Haloferax volcanii gndA (6-phosphogluconate dehydrogenase, NAD(+)-dependent, decarboxylating)

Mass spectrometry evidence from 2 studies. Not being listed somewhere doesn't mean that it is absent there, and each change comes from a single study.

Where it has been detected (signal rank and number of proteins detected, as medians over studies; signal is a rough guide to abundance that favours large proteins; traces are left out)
  cultured cells; no. 420 of 2000 (1 study)

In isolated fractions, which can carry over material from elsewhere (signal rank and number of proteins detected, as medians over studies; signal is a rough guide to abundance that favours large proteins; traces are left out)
  cultured cells, soluble fraction; no. 350 of 2200 (1 study)
  cultured cells, membranes; no. 440 of 2200 (1 study)